# 3-Indoleglyoxylic acid

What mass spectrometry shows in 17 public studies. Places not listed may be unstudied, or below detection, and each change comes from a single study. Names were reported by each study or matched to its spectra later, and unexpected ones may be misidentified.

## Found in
- blood plasma (Homo sapiens) | 5 studies
- blood serum (Mus musculus) | 3 studies
- colon contents (Mus musculus) | 2 studies
- cecal contents (Mus musculus) | 2 studies
- edible part (Glycine max) | 1 study
- feces (Homo sapiens) | 1 study
- cecum (Mus musculus with Escherichia coli) | 1 study
- cecum (Mus musculus) | 1 study
- heart (Mus musculus) | 1 study
- colon mucosa (Mus musculus) | 1 study
- stomach contents (Mus musculus) | 1 study
- proximal small intestine contents (Mus musculus) | 1 study
- mid small intestine contents (Mus musculus) | 1 study
- distal small intestine contents (Mus musculus) | 1 study
- edible part (Ocimum basilicum) | 1 study
- rumen fluid (Ovis aries) | 1 study
- blood plasma (Rattus norvegicus) | 1 study
- edible part (Zea mays) | 1 study
- feces (microbial community with Homo sapiens) | 1 study

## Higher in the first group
- blood plasma of healthy adults with overweight or obesity | high-dose glucagon infusion 4 h vs before infusion | 2.2x (n=10)

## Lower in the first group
- serum of adult male C57BL/6J mice | offspring high-fat diet vs control diet, mothers on control diet | 1.9x (n=7)